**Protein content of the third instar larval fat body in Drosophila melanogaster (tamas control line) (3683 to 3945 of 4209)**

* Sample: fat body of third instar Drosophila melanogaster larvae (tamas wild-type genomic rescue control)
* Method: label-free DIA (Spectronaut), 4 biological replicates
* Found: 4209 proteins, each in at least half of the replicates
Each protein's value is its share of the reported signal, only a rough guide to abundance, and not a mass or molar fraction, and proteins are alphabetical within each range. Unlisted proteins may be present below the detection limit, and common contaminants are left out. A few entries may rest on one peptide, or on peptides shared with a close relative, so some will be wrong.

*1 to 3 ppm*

| gene | description |
| --- | --- |
| 38B.13 | FI02810p |
| aay | Phosphoserine phosphatase |
| Abi | Abelson interacting protein, isoform D |
| Acsx5 | RE54693p |
| Ada | Adenosine deaminase-like protein |
| AK-3 | Arginine kinase |
| AlkB | AlkB, isoform A |
| alpha-Est8 | Carboxylic ester hydrolase |
| alpha4GT1 | Alpha-1,4-N-acetylglucosaminyltransferase |
| anon-WO0140519.73 | CG7953 protein |
| aPKC | Atypical protein kinase C |
| ArgRS-m | Arginyl-tRNA synthetase |
| Art7 | Protein arginine N-methyltransferase 7 |
| ATPW | ATP synthase subunit s, mitochondrial |
| BcDNA:RE50345 | FI07420p |
| BcDNA:RH70154 | FI09204p |
| bol | Protein boule |
| bon | Bonus, isoform C |
| bs13c01.y1 | Mitochondrial 18 kDa protein |
| BuGZ | Bub3 interacting GLEBS and zinc finger domain protein, isoform B |
| bys | Bystin |
| CAH9 | Carbonic anhydrase |
| Ccp84Ad | Ccp84Ad |
| CG1295 | Uncharacterized protein, isoform C |
| CG14230 | Probable RNA-binding protein CG14230 |
| CG15051 | RE70879p |
| cg17026 | Inositol-1-monophosphatase |
| CG2811 | Putative gamma-glutamylcyclotransferase CG2811 |
| CG33091 | Uncharacterized protein, isoform A |
| CG33295 | FI01864p |
| CG3884-RB | IP19903p |
| cg4266 | Insulator su(Hw) mRNA adaptor, isoform D |
| CG4666 | Protein THEM6 |
| CG5521 | Probable Rho GTPase-activating protein CG5521 |
| CG6345 | CDK5RAP1-like protein |
| CG9662 | Putative oligosaccharyltransferase complex subunit CG9662 |
| CG9890 | Zinc finger protein 277 |
| chb | CLIP-associating protein |
| cmb | Combover, isoform D |
| cmet | CENP-meta, isoform E |
| Cnot4 | CCR4-NOT transcription complex subunit 4, isoform H |
| Cnx14D | Calnexin 14D |
| coil | Coilin |
| Cpr67Fa1 | Cuticular protein 67Fa1 |
| Cpr78E | Cuticular protein 78E |
| crb | Protein crumbs |
| Csl4 | Csl4 |
| CT19307 | NAD(+) kinase |
| CT25774 | CG8997 protein |
| CT31762 | Cysteine rich with EGF like domains, isoform B |
| Ctr1A | Copper transporter |
| Cyp6a20 | Probable cytochrome P450 6a20 |
| Cyp9h1 | Probable cytochrome P450 9h1 |
| CysRS-m | Cysteinyl-tRNA synthetase |
| defl | Integrator complex subunit 7 |
| Dgp-1 | Dgp-1, isoform A |
| Dmc1 | Uncharacterized protein, isoform A |
| Dmel\CG10195 | RE56218p |
| Dmel\CG10344 | Palmitoyltransferase |
| Dmel\CG10505 | Uncharacterized protein |
| Dmel\CG12091 | Protein phosphatase |
| Dmel\CG12106 | COMM domain-containing protein 3 |
| Dmel\CG12301 | LD31322p |
| Dmel\CG1271 | Glycerol kinase |
| Dmel\CG13658 | CHK domain-containing protein |
| Dmel\CG13901 | Protein DPCD |
| Dmel\CG13907 | GH22266p |
| Dmel\CG14275 | Protein quiver |
| Dmel\CG14543 | Pre-rRNA-processing protein TSR2 homolog |
| Dmel\CG14650 | LD26442p |
| Dmel\CG14961 | Uncharacterized protein |
| Dmel\CG15019 | GEO12024p1 |
| Dmel\CG15136 | IP06931p |
| Dmel\CG15152 | GEO12076p1 |
| Dmel\CG15221 | MFS domain-containing protein |
| Dmel\CG15674 | Uncharacterized protein, isoform A |
| Dmel\CG16717 | Metallophos domain-containing protein |
| Dmel\CG16989 | HEAT repeat-containing protein 6 |
| Dmel\CG17032 | RE41485p |
| Dmel\CG17475 | Uncharacterized protein, isoform A |
| Dmel\CG1750 | Methionyl-tRNA formyltransferase |
| Dmel\CG17660 | GH17801p |
| Dmel\CG17752 | LP04053p |
| Dmel\CG2681 | E3 ubiquitin-protein ligase |
| Dmel\CG2698 | Uncharacterized protein, isoform D |
| Dmel\CG30108 | TP53-regulated inhibitor of apoptosis 1 |
| Dmel\CG30392 | Uncharacterized protein, isoform A |
| Dmel\CG31789 | LP09219p |
| Dmel\CG32109 | RE60105p |
| Dmel\CG33012 | Peptidase_M28 domain-containing protein |
| Dmel\CG3348 | GEO07187p1 |
| Dmel\CG34125 | DAZ-associated protein 2 |
| Dmel\CG34133 | WD repeat-containing protein 44 |
| Dmel\CG3588 | Uncharacterized protein, isoform I |
| Dmel\CG4021 | KH domain-containing protein |
| Dmel\CG42672 | Ankyrin repeat-rich membrane spanning, isoform V |
| Dmel\CG43064 | Uncharacterized protein, isoform A |
| Dmel\CG4554 | DRIM domain-containing protein |
| Dmel\CG4563 | RE01528p |
| Dmel\CG4593 | Coiled-coil domain-containing protein 25 |
| Dmel\CG4645 | Protein YIPF |
| Dmel\CG4957 | Transcriptional regulatory protein |
| Dmel\CG5001 | Uncharacterized protein, isoform C |
| Dmel\CG5084 | Uncharacterized protein, isoform A |
| Dmel\CG5335 | Galectin |
| Dmel\CG5418 | IU_nuc_hydro domain-containing protein |
| Dmel\CG5445 | LD03052p |
| Dmel\CG6144 | LD37206p |
| Dmel\CG6656 | GH19849p |
| Dmel\CG6962 | LD28817p |
| Dmel\CG7084 | RH23644p |
| Dmel\CG7300 | Uncharacterized protein, isoform B |
| Dmel\CG7728 | LD38375p |
| Dmel\CG8028 | Uncharacterized protein, isoform C |
| Dmel\CG8675 | CG8675-PA |
| Dmel\CG9171 | RE67001p |
| Dmel\CG9411 | LD45449p |
| Dmel\CG9586 | Coiled-coil domain-containing protein 43 |
| Dmel\CG9921 | RE16337p |
| DPCoAC | Dephosphocoenzyme A carrier, isoform D |
| Drice | Caspase drICE |
| DS03431.1 | Transporter |
| Dyb | Dystrobrevin |
| e(r) | Protein enhancer of rudimentary |
| eap | 4'-phosphopantetheinyl transferase |
| Edem1 | alpha-1,2-Mannosidase |
| EG:171E4.4 | GEO08311p1 |
| egl | Egalitarian, isoform B |
| Eglp2 | Entomoglyceroporin 2, isoform C |
| eIF4E3 | eIF-4F 25 kDa subunit |
| Est-6 | Esterase-6 |
| Faa | Fumarylacetoacetase |
| Fak | Focal adhesion kinase, isoform D |
| fan | AT11025p |
| fand | Pre-mRNA-splicing factor syf1 homolog |
| FBgn 33734 | LD23856p |
| fh | Frataxin homolog, mitochondrial |
| fu | Serine/threonine-protein kinase fused |
| Gcn2 | Gcn2, isoform C |
| GH05741 | Carboxylic ester hydrolase |
| gi23171351 | FI21235p1 |
| gig | Gigas, isoform B |
| GILT2 | GILT-like protein 2 |
| Glut1 | Glucose transporter type 1 |
| Gprk1 | G protein-coupled receptor kinase 1 |
| Gr32a | Gustatory and pheromone receptor 32a |
| Grip84 | Gamma-tubulin complex component |
| GstD5 | Glutathione S-transferase D5 |
| hebe | GH10642p |
| HemK1 | HemK methyltransferase 1, isoform A |
| Hpr1 | Hpr1 |
| Hsepi | Heparosan-N-sulfate-glucuronate 5-epimerase |
| IntS3 | Integrator complex subunit 3 |
| Inx7 | Innexin inx7 |
| IP3K2 | Kinase |
| Irbp | ATP-dependent DNA helicase 2 subunit 1 |
| Iyd | Iodotyrosine deiodinase |
| KdelR | ER lumen protein-retaining receptor |
| Klp31E | Kinesin-like protein at 31E, isoform E |
| l(2)01289 | Lethal (2) 01289, isoform M |
| l(2)37Cb | RNA helicase |
| l(2)k09848 | LD47540p |
| l(3)72Dp | Folate gamma-glutamyl hydrolase |
| Lcp65Ag1/Lcp65Ag2 | Larval cuticle protein 65Ag1 |
| Lcp9 | Larval cuticle protein 9 |
| lectin-28C | Lectin type C |
| Leo1L | MIP29558p |
| Lfg | Lifeguard, isoform A |
| Lip4 | Lipase |
| Mal-A1 | Maltase A1 |
| mats | MOB kinase activator-like 1 |
| MBD-R2 | Protein MBD-R2 |
| mdu | Meduse |
| Miga | Mitoguardin |
| mim | Missing-in-metastasis, isoform G |
| Mlp60A | Muscle LIM protein 1 |
| mrj | DnaJ-related co-chaperone MRJ |
| mRpL33 | Large ribosomal subunit protein bL33m |
| mRpS17 | GEO07594p1 |
| Mterf4 | RE18748p |
| ncm | Pre-mRNA-splicing factor CWC22 homolog |
| Nelf-A | Negative elongation factor A |
| Nipped-A | Transcription-associated protein 1 |
| Nle | Protein Notchless |
| Noc2 | Nucleolar complex protein 2 |
| noi | Splicing factor 3A subunit 3 |
| Not10 | CCR4-NOT transcription complex subunit 10 |
| nrm | Nurim homolog |
| Nsun5 | 28S rRNA (cytosine-C(5))-methyltransferase |
| Nup93-2 | Nuclear pore protein |
| O-fut2 | GDP-fucose protein O-fucosyltransferase 2 |
| Oatp33Eb | Organic anion transporting polypeptide 33Eb |
| Oatp58Db | Solute carrier organic anion transporter family member |
| Odc1 | Ornithine decarboxylase 1 |
| ORE-8 | GH20226p |
| Pdss2 | Decaprenyl diphosphate synthase subunit 2, isoform A |
| PEK | Eukaryotic translation initiation factor 2-alpha kinase |
| Pgant1 | Polypeptide N-acetylgalactosaminyltransferase 1 |
| Pgant9 | Putative polypeptide N-acetylgalactosaminyltransferase 9 |
| PGRP-SB1 | Peptidoglycan-recognition protein SB1 |
| PH4alphaSG1 | Procollagen-proline 4-dioxygenase |
| PhLP3 | Phosducin-like protein 3 |
| Pi3K68D | Phosphatidylinositol-4-phosphate 3-kinase |
| Pkg21D | cGMP-dependent protein kinase, isozyme 1 |
| pn | EG:152A3.5 protein (Fbgn0003116 |
| Ptp61F | Tyrosine-protein phosphatase non-receptor type 61F |
| PTPMT1 | Phosphatidylglycerophosphatase and protein-tyrosine phosphatase 1 |
| Pus1 | Pseudouridine synthase 1, isoform B |
| put | Serine/threonine-protein kinase receptor |
| Rbf | Retinoblastoma family protein |
| rdog | LD17001p |
| Rexo5 | LD29573p |
| RfC3 | Replication factor C subunit 3 |
| Rh50 | Rh50, isoform D |
| rho-4 | Rhomboid protease |
| Rnp4F | RNA-binding protein 4F |
| RpL22-like | Large ribosomal subunit protein eL22 |
| RpS10a | Small ribosomal subunit protein eS10A |
| RpS5b | Small ribosomal subunit protein uS7B |
| Rrp4 | Ribosomal RNA-processing protein 4 |
| RyR | Ryanodine receptor |
| Sbat | N-alpha-acetyltransferase 38, NatC auxiliary subunit |
| SCaMC | Short Calcium-binding mitochondrial carrier, isoform D |
| SCCRO | DCN1-like protein 1 |
| Sec5 | Exocyst complex component 2 |
| Sec8 | Exocyst complex component 4 |
| serp | FI03450p |
| shd | Ecdysone 20-monooxygenase |
| simj | Simjang, isoform D |
| Slimp | Serine--tRNA synthetase-like protein Slimp |
| sloth2 | Ubiquinol-cytochrome c reductase complex assembly factor 6 |
| Smurf | E3 ubiquitin-protein ligase Smurf1 |
| SmydA-1 | GH11294p |
| Spf30 | Survival of motor neuron-related-splicing factor 30 |
| stw | Straw, isoform G |
| Surf1 | SURF1-like protein |
| Surf6 | Surfeit locus protein 6 homolog |
| swm | Zinc finger protein swm |
| Sym | Symplekin |
| tacc | Transforming acidic coiled-coil protein, isoform K |
| Taf1 | Transcription initiation factor TFIID subunit 1 |
| Taz | Tafazzin |
| Tdp1 | Tyrosyl-DNA phosphodiesterase 1 |
| Tep1 | TEP1 protein |
| tnc | Tenectin isoform 1 |
| Tsp | GH27479p |
| Tsp42Eg | Tetraspanin |
| Ugt35B1 | UDP-glucuronosyltransferase |
| Usp32 | Ubiquitin carboxyl-terminal hydrolase 32 |
| Usp8 | Ubiquitin carboxyl-terminal hydrolase |
| uzip | Protein unzipped |
| verm | Vermiform, isoform I |
| Vha100-5 | V-type proton ATPase subunit a |
| Vha68-1 | V-type proton ATPase catalytic subunit A isoform 1 |
| vis | Vismay, isoform B |
| Vlet | COMM domain-containing protein 10 homolog Vlet |
| Vti1a | LD27967p |
| wbl | Protein windbeutel |
| Wnk | Serine/threonine-protein kinase Wnk |
| X11L | X11L, isoform B |
| XRCC4 | LD25916p |
| Yeti | Bucentaur |
| ZnT35C | Zinc transporter 35C, isoform B |